## Bos taurus Fumarylacetoacetase (FAH)

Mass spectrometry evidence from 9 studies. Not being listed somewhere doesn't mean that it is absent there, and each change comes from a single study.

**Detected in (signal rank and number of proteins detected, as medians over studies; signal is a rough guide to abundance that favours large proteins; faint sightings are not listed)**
liver: no. 32 of 720 (1 study)
kidney: no. 190 of 5200 (1 study)
rumen wall: no. 140 of 560 (1 study)
foodcrust: no. 150 of 230 (1 study)
MDBK cells: no. 1300 of 3100 (1 study)
MDBK cells (Bos taurus with Caprine alphaherpesvirus 1): no. 1400 of 3100 (1 study)
submandibular gland: no. 1400 of 3100 (1 study)
rumen epithelium: no. 1600 of 3000 (1 study)
testis: no. 2200 of 4400 (1 study)

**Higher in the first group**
conventional differentiation medium vs undifferentiated myoblasts in myoblast medium, in primary bovine myoblast lines derived from skeletal muscle and expanded in culture: 2.2x (n=2)

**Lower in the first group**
heat inactivation after EV depletion vs heat inactivation before EV depletion, in small extracellular vesicles isolated by ultracentrifugation from foetal bovine serum: 1.9x (n=3)